== Pseudomonas putida PP_3539 – Transcriptional regulator ==

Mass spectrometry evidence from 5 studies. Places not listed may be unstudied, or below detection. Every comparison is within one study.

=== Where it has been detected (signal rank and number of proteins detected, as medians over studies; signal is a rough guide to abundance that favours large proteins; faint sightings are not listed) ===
cultured cells [rank 1700 of 2600 (3 studies, 460 to 2500)]

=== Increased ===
isoprenol vs no isoprenol [Pseudomonas putida KT2440 strain HGL0638 cultured in M9 glucose medium]: 5.3-fold (n=3)
2 g/L isoprenol vs glucose [Pseudomonas putida KT2440 wild-type cells carrying plasmid pTE518]: quantified only in 2 g/L isoprenol (n=2)